## Proteome of Bacillus subtilis 168 spores at the start of germination (rows 1–294 of 1471)

Spores of Bacillus subtilis strain 168 (trp+ derivative BSB1) were inoculated into a defined germination medium. This sample was taken at the moment of inoculation (0 min), before germination and outgrowth had begun, and the whole material was digested for label-free proteomics. Dormant spores carry stored proteins, including small acid-soluble proteins (alpha/beta-type ones that coat and protect the DNA, and gamma-type ones that serve as an amino acid reserve) and enzymes needed to restart metabolism.

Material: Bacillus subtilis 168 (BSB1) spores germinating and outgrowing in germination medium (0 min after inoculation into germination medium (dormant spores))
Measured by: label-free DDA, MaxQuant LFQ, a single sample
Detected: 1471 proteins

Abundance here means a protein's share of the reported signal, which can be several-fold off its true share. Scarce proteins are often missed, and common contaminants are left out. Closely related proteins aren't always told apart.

gene	accession	description	amount (%)
sspE	P07784	Small, acid-soluble spore protein gamma-type	8.7
tuf	P33166	Elongation factor Tu	4.1
gapA	P09124	Glyceraldehyde-3-phosphate dehydrogenase 1	1.9
spoVT	P37554	Stage V sporulation protein T	1.8
gdh	P12310	Glucose 1-dehydrogenase	1.7
fusA	P80868	Elongation factor G	1.6
azoR2	O32224	FMN-dependent NADH:quinone oxidoreductase 2	1.6
icd	P39126	Isocitrate dehydrogenase [NADP]	1.4
pgk	P40924	Phosphoglycerate kinase	1.4
ymfJ	O31768	Uncharacterized protein YmfJ	1.3
yhcN	P54598	Probable spore germination lipoprotein YhcN	1.3
fbaA	P13243	Probable fructose-bisphosphate aldolase	1.1
yhcQ	P54601	Spore coat protein F-like protein YhcQ	1.1
ypfD	P38494	Small ribosomal subunit protein bS1 homolog	1.1
dnaK	P17820	Chaperone protein DnaK	1
hbs	P08821	DNA-binding protein HU 1	1
pnp	P50849	Polyribonucleotide nucleotidyltransferase	1
ypzA	O32007	Uncharacterized protein YpzA	1
oxdC	O34714	Oxalate decarboxylase OxdC	1
rplL	P02394	Large ribosomal subunit protein bL12	0.97
cspD	P51777	Cold shock protein CspD	0.92
ykuS	O34783	UPF0180 protein YkuS	0.86
trxA	P14949	Thioredoxin	0.85
yugJ	O05239	Probable NADH-dependent butanol dehydrogenase 1	0.79
sodA	P54375	Superoxide dismutase [Mn]	0.74
sleL	P37531	Cortical fragment-lytic enzyme	0.72
eno	P37869	Enolase	0.71
tpiA	P27876	Triosephosphate isomerase	0.7
groEL	P28598	Chaperonin GroEL	0.69
tig	P80698	Trigger factor	0.69
mdh	P49814	Malate dehydrogenase	0.65
malS	O34389	NAD-dependent malic enzyme 3	0.64
glnA	P12425	Glutamine synthetase	0.64
yhcV	P54606	CBS domain-containing protein YhcV	0.6
acpA	P80643	Acyl carrier protein	0.57
ykzP	C0H402	Uncharacterized protein YkzP	0.55
gndA	P80859	6-phosphogluconate dehydrogenase, NADP(+)-dependent, decarboxylating	0.54
tkt	P45694	Transketolase	0.51
dps	P80879	General stress protein 20U	0.47
tlp	Q45060	Small, acid-soluble spore protein Tlp	0.45
pdhD	P21880	Dihydrolipoyl dehydrogenase	0.45
metG	P37465	Methionine--tRNA ligase	0.42
tsf	P80700	Elongation factor Ts	0.41
tal	P19669	Transaldolase	0.41
ytfJ	O34806	Uncharacterized spore protein YtfJ	0.41
pyk	P80885	Pyruvate kinase	0.41
ptsI	P08838	Phosphoenolpyruvate-protein phosphotransferase	0.4
groES	P28599	Co-chaperonin GroES	0.4
ahpC	P80239	Alkyl hydroperoxide reductase C	0.39
pdhC	P21883	Dihydrolipoyllysine-residue acetyltransferase component of pyruvate dehydrogenase complex	0.38
ymfH	O31766	Uncharacterized zinc protease YmfH	0.37
ctc	P14194	General stress protein Ctc	0.37
yhfW	O07622	Putative Rieske 2Fe-2S iron-sulfur protein YhfW	0.36
gpmI	P39773	2,3-bisphosphoglycerate-independent phosphoglycerate mutase	0.34
rplA	Q06797	Large ribosomal subunit protein uL1	0.34
ypeB	P38490	Sporulation protein YpeB	0.33
rpoA	P20429	DNA-directed RNA polymerase subunit alpha	0.32
rplK	Q06796	Large ribosomal subunit protein uL11	0.32
codY	P39779	Global transcriptional regulator CodY	0.32
pdhB	P21882	Pyruvate dehydrogenase E1 component subunit beta	0.32
ydaG	P80238	General stress protein 26	0.32
pgi	P80860	Glucose-6-phosphate isomerase	0.31
clpC	P37571	Negative regulator of genetic competence ClpC/MecB	0.3
atpD	P37809	ATP synthase subunit beta	0.3
pepF	O31605	Oligopeptidase PepF	0.29
yusG	O32173	Uncharacterized protein YusG	0.28
rpoB	P37870	DNA-directed RNA polymerase subunit beta	0.28
pta	P39646	Phosphate acetyltransferase	0.28
yvgN	O32210	Glyoxal reductase	0.27
ylbB	O34682	Uncharacterized protein YlbB	0.27
argS	P46906	Arginine--tRNA ligase	0.27
guaA	P29727	GMP synthase [glutamine-hydrolyzing]	0.26
zwf	P54547	Glucose-6-phosphate 1-dehydrogenase	0.26
atpA	P37808	ATP synthase subunit alpha	0.26
leuS	P36430	Leucine--tRNA ligase	0.26
spoVAD	P40869	Stage V sporulation protein AD	0.25
tpx	P80864	Thiol peroxidase	0.25
yqjE	P54542	Uncharacterized protein YqjE	0.25
ymzB	O31786	Uncharacterized protein YmzB	0.25
yozQ	Q7WY68	Uncharacterized protein YozQ	0.25
sspM	Q7WY65	Small, acid-soluble spore protein M	0.24
ygzA	O31586	Uncharacterized protein YgzA	0.24
ymfF	O31764	Probable inactive metalloprotease YmfF	0.23
yfkO	O34475	Putative NAD(P)H nitroreductase YfkO	0.23
guaB	P21879	Inosine-5'-monophosphate dehydrogenase	0.23
drm	P46353	Phosphopentomutase	0.22
yqiG	P54524	Probable NADH-dependent flavin oxidoreductase YqiG	0.22
pdxS	P37527	Pyridoxal 5'-phosphate synthase subunit PdxS	0.22
sspH	O31552	Small, acid-soluble spore protein H	0.22
rpoC	P37871	DNA-directed RNA polymerase subunit beta'	0.22
pdhA	P21881	Pyruvate dehydrogenase E1 component subunit alpha	0.21
greA	P80240	Transcription elongation factor GreA	0.21
ptsH	P08877	Phosphocarrier protein HPr	0.21
gatA	O06491	Glutamyl-tRNA(Gln) amidotransferase subunit A	0.21
hprT	P37472	Hypoxanthine-guanine phosphoribosyltransferase	0.21
katX	P94377	Catalase X	0.2
yusN	O32180	Uncharacterized protein YusN	0.2
rnjA	Q45493	Ribonuclease J1	0.2
wapA	Q07833	tRNA nuclease WapA	0.2
sspA	P04831	Small, acid-soluble spore protein A	0.2
yhfK	O07609	Uncharacterized sugar epimerase YhfK	0.2
nusA	P32727	Transcription termination/antitermination protein NusA	0.19
ykzE	O31659	Uncharacterized protein YkzE	0.19
rpsF	P21468	Small ribosomal subunit protein bS6	0.19
yyaL	P37512	Uncharacterized protein YyaL	0.19
yteA	P42408	Uncharacterized protein YteA	0.19
citB	P09339	Aconitate hydratase A	0.19
nadE	P08164	NH(3)-dependent NAD(+) synthetase	0.19
rimP	P32726	Ribosome maturation factor RimP	0.19
rplJ	P42923	Large ribosomal subunit protein uL10	0.18
tepA	Q99171	Translocation-enhancing protein TepA	0.18
rplB	P42919	Large ribosomal subunit protein uL2	0.18
gltX	P22250	Glutamate--tRNA ligase	0.18
suhB	Q45499	Inositol-1-monophosphatase	0.18
clpP	P80244	ATP-dependent Clp protease proteolytic subunit	0.18
ackA	P37877	Acetate kinase	0.17
brxC	P39914	Monothiol bacilliredoxin BrxC	0.17
ppiB	P35137	Peptidyl-prolyl cis-trans isomerase B	0.17
ytcI	C0SPB0	Uncharacterized acyl--CoA ligase YtcI	0.17
sspJ	Q7WY58	Small, acid-soluble spore protein J	0.17
aspB	P53001	Aspartate aminotransferase	0.17
valS	Q05873	Valine--tRNA ligase	0.17
ppaC	P37487	Manganese-dependent inorganic pyrophosphatase	0.16
frr	P81101	Ribosome-recycling factor	0.16
ycnE	P94425	Putative monooxygenase YcnE	0.16
iolS	P46336	Aldo-keto reductase IolS	0.16
yumC	O05268	Ferredoxin--NADP reductase 2	0.16
ywsA	P96728	Uncharacterized protein YwsA	0.16
yqeY	P54464	Uncharacterized protein YqeY	0.16
glyA	P39148	Serine hydroxymethyltransferase	0.15
asnS	P39772	Asparagine--tRNA ligase	0.15
rnr	O32231	Ribonuclease R	0.15
rpmC	P12873	Large ribosomal subunit protein uL29	0.15
ylaJ	O07634	Probable spore germination lipoprotein YlaJ	0.15
yneT	Q45065	Uncharacterized protein YneT	0.15
nfrA1	P39605	FMN reductase (NADPH)	0.14
bdhA	O34788	(R,R)-butanediol dehydrogenase	0.14
yuaE	O32078	Uncharacterized protein YuaE	0.14
ligA	O31498	DNA ligase	0.14
mhqA	O34689	Putative ring-cleaving dioxygenase MhqA	0.14
sufD	O32165	Iron-sulfur cluster assembly protein SufD	0.14
cypD	O08394	Bifunctional cytochrome P450/NADPH--P450 reductase 1	0.14
hit	O07513	Protein hit	0.14
gatB	O30509	Aspartyl/glutamyl-tRNA(Asn/Gln) amidotransferase subunit B	0.14
ymxG	Q04805	Uncharacterized zinc protease YmxG	0.13
rpsH	P12879	Small ribosomal subunit protein uS8	0.13
kduI	P50843	4-deoxy-L-threo-5-hexosulose-uronate ketol-isomerase	0.13
yfmJ	O34812	Putative NADP-dependent oxidoreductase YfmJ	0.13
alaS	O34526	Alanine--tRNA ligase	0.13
yqiT	P54531	Leucine dehydrogenase	0.13
namA	P54550	NADPH dehydrogenase	0.13
purA	P29726	Adenylosuccinate synthetase	0.13
ygaF	Q796Y8	Peroxiredoxin Bcp	0.13
ytzH	O32066	Uncharacterized protein YtzH	0.12
yhcB	P54586	Uncharacterized protein YhcB	0.12
rpoE	P12464	DNA-directed RNA polymerase subunit delta	0.12
proS	O31755	Proline--tRNA ligase	0.12
yraA	O06006	Putative cysteine protease YraA	0.12
sspK	Q7WY75	Small, acid-soluble spore protein K	0.12
yizC	C0H3Y5	Uncharacterized protein YizC	0.12
acoB	O34591	Acetoin:2,6-dichlorophenolindophenol oxidoreductase subunit beta	0.12
pgl	O34499	6-phosphogluconolactonase	0.12
queA	O32054	S-adenosylmethionine:tRNA ribosyltransferase-isomerase	0.12
rpmE2	O34967	Large ribosomal subunit protein bL31B	0.11
adhB	O06012	Uncharacterized zinc-type alcohol dehydrogenase-like protein AdhB	0.11
lysS	P37477	Lysine--tRNA ligase	0.11
aspS	O32038	Aspartate--tRNA(Asp/Asn) ligase	0.11
cysS	Q06752	Cysteine--tRNA ligase	0.11
pyc	Q9KWU4	Pyruvate carboxylase	0.11
trxB	P80880	Thioredoxin reductase	0.11
serS	P37464	Serine--tRNA ligase	0.11
rplR	P46899	Large ribosomal subunit protein uL18	0.11
sspG	Q7WY59	Small, acid-soluble spore protein G	0.11
dapA	Q04796	4-hydroxy-tetrahydrodipicolinate synthase	0.11
yjcG	O31629	Putative phosphoesterase YjcG	0.11
deoC	P39121	Deoxyribose-phosphate aldolase	0.11
yccK	P46905	Uncharacterized oxidoreductase YccK	0.11
serA	P35136	D-3-phosphoglycerate dehydrogenase	0.1
pgcA	P18159	Phosphoglucomutase	0.1
fumC	P07343	Fumarate hydratase class II	0.1
gtaB	Q05852	UTP--glucose-1-phosphate uridylyltransferase	0.1
purB	P12047	Adenylosuccinate lyase	0.1
sspL	Q7WY66	Small, acid-soluble spore protein L	0.1
sufC	P80866	Vegetative protein 296	0.1
ribH	P11998	6,7-dimethyl-8-ribityllumazine synthase	0.1
folD	P54382	Bifunctional protein FolD	0.1
rplE	P12877	Large ribosomal subunit protein uL5	0.099
prfA	P45872	Peptide chain release factor 1	0.099
clpX	P50866	ATP-dependent Clp protease ATP-binding subunit ClpX	0.099
rbsB	P36949	Ribose import binding protein RbsB	0.096
sigA	P06224	RNA polymerase sigma factor SigA	0.096
nusG	Q06795	Transcription termination/antitermination protein NusG	0.096
yorD	P68575	SPbeta prophage-derived stress response protein SCP1	0.095
rpoZ	O35011	DNA-directed RNA polymerase subunit omega	0.093
yfhD	O31572	Uncharacterized protein YfhD	0.093
nrnB	O31824	Oligoribonuclease NrnB	0.093
spoVS	P45693	Stage V sporulation protein S	0.092
deoD	O34925	Purine nucleoside phosphorylase DeoD-type	0.092
speE	P70998	Polyamine aminopropyltransferase	0.092
rpoY	O31718	DNA-directed RNA polymerase subunit epsilon	0.091
rplI	P37437	Large ribosomal subunit protein bL9	0.091
cmk	P38493	Cytidylate kinase	0.091
yrzB	O34828	UPF0473 protein YrzB	0.091
hslO	P37565	33 kDa chaperonin	0.09
rplM	P70974	Large ribosomal subunit protein uL13	0.09
rplN	P12875	Large ribosomal subunit protein uL14	0.089
yugN	O05246	Uncharacterized protein YugN	0.089
pdp	P39142	Pyrimidine-nucleoside phosphorylase	0.089
ytkL	Q795U4	UPF0173 metal-dependent hydrolase YtkL	0.089
yugK	O05240	Probable NADH-dependent butanol dehydrogenase 2	0.088
tyrS1	P22326	Tyrosine--tRNA ligase 1	0.088
yfhS	O31585	Uncharacterized protein YfhS	0.087
glyS	P54381	Glycine--tRNA ligase beta subunit	0.087
der	P50743	GTPase Der	0.086
prfB	P28367	Peptide chain release factor 2	0.086
yhjR	O07572	Uncharacterized protein YhjR	0.086
yxeE	P54944	Protein YxeE	0.085
ytsJ	O34962	Bifunctional malic/malolactic enzyme	0.085
obg	P20964	GTPase Obg	0.083
yuzM	C0H3R1	Uncharacterized protein YuzM	0.083
grpE	P15874	Protein GrpE	0.082
cotF	P23261	Spore coat protein F	0.082
menB	P23966	1,4-dihydroxy-2-naphthoyl-CoA synthase	0.081
rbfA	P32731	Ribosome-binding factor A	0.081
rbsK	P36945	Ribokinase	0.081
chdC	P39645	Coproheme decarboxylase	0.08
cspB	P32081	Cold shock protein CspB	0.079
aldY	P94358	Putative aldehyde dehydrogenase AldY	0.079
fer	P50727	Ferredoxin	0.079
ileS	Q45477	Isoleucine--tRNA ligase	0.077
divIVA	P71021	Septum site-determining protein DivIVA	0.077
ydbP	P96611	Thioredoxin-like protein YdbP	0.077
hmp	P49852	Flavohemoprotein	0.077
abrB	P08874	Transition state regulatory protein AbrB	0.075
yndB	O31806	Uncharacterized protein YndB	0.074
yurZ	O32166	Uncharacterized protein YurZ	0.074
murC	P40778	UDP-N-acetylmuramate--L-alanine ligase	0.074
sufB	O32162	Iron-sulfur cluster assembly protein SufB	0.074
hmoB	P38049	Heme-degrading monooxygenase HmoB	0.074
glmM	O34824	Phosphoglucosamine mutase	0.074
ddl	P96612	D-alanine--D-alanine ligase	0.073
yhxC	P40397	Uncharacterized oxidoreductase YhxC	0.073
rplF	P46898	Large ribosomal subunit protein uL6	0.073
ku	O34859	Non-homologous end joining protein Ku	0.073
licH	P46320	Probable 6-phospho-beta-glucosidase	0.072
pyrG	P13242	CTP synthase	0.072
metK	P54419	S-adenosylmethionine synthase	0.072
rph	P28619	Ribonuclease PH	0.071
est	O32232	Carboxylesterase	0.071
gcvH	O32174	Glycine cleavage system H protein	0.07
cinA	P46323	Putative competence-damage inducible protein	0.068
rpsM	P20282	Small ribosomal subunit protein uS13	0.067
asd	Q04797	Aspartate-semialdehyde dehydrogenase	0.067
cpfC	P32396	Coproporphyrin III ferrochelatase	0.067
infB	P17889	Translation initiation factor IF-2	0.067
rplU	P26908	Large ribosomal subunit protein bL21	0.066
cotE	P14016	Spore coat protein E	0.066
sspD	P04833	Small, acid-soluble spore protein D	0.066
fabI	P54616	Enoyl-[acyl-carrier-protein] reductase [NADH] FabI	0.066
pepT	P55179	Peptidase T	0.066
ytpR	O34943	Putative tRNA-binding protein YtpR	0.065
yqaP	P45913	Uncharacterized protein YqaP	0.065
fabD	P71019	Malonyl CoA-acyl carrier protein transacylase	0.065
gpr	P22322	Germination protease	0.065
ahpF	P42974	NADH dehydrogenase	0.065
fmt	P94463	Methionyl-tRNA formyltransferase	0.065
oppA	P24141	Oligopeptide-binding protein OppA	0.065
gatC	O06492	Glutamyl-tRNA(Gln) amidotransferase subunit C	0.065
fabHA	O34746	Beta-ketoacyl-[acyl-carrier-protein] synthase III 1	0.064
ypwA	P50848	Carboxypeptidase 1	0.064
ssbA	P37455	Single-stranded DNA-binding protein A	0.064
nadR	P39667	Transcription repressor NadR	0.064
purH	P12048	Bifunctional purine biosynthesis protein PurH	0.063
yuzC	O32089	Uncharacterized protein YuzC	0.062
punA	P46354	Purine nucleoside phosphorylase 1	0.061
rpsE	P21467	Small ribosomal subunit protein uS5	0.061
hemL	P30949	Glutamate-1-semialdehyde 2,1-aminomutase	0.061
bipA	O07631	Large ribosomal subunit assembly factor BipA	0.059
lplJ	O07608	Lipoate-protein ligase LplJ	0.059
ytpP	O34357	Thioredoxin-like protein YtpP	0.059
yurQ	O32158	Uncharacterized protein YurQ	0.058
ykaA	O34454	UPF0111 protein YkaA	0.058
acoA	O31404	Acetoin:2,6-dichlorophenolindophenol oxidoreductase subunit alpha	0.057
fabG	P51831	3-oxoacyl-[acyl-carrier-protein] reductase FabG	0.057
rpmE	Q03223	Large ribosomal subunit protein bL31	0.057
thrS	P18255	Threonine--tRNA ligase 1	0.056
copZ	O32221	Copper chaperone CopZ	0.056
ytjP	O34944	Putative dipeptidase YtjP	0.056
ycsE	P42962	5-amino-6-(5-phospho-D-ribitylamino)uracil phosphatase YcsE	0.056
ypmA	P54395	Uncharacterized protein YpmA	0.055
mtrB	P19466	Transcription attenuation protein MtrB	0.055
pheT	P17922	Phenylalanine--tRNA ligase beta subunit	0.055
rpsB	P21464	Small ribosomal subunit protein uS2	0.054
ychF	P37518	Ribosome-binding ATPase YchF	0.054

The gamma-type small acid-soluble spore protein SspE leads the list, followed by translation elongation factors and glycolytic enzymes. Spore-specific proteins such as the forespore transcription regulator SpoVT, the germination lipoprotein YhcN, the cortex-lytic enzyme SleL, the SASP Tlp and the coat-associated oxalate decarboxylase OxdC rank highly, as expected for dormant spores. The starting material may include a minority of non-spore cells. Values are each protein's share of the total measured intensity, not absolute amounts.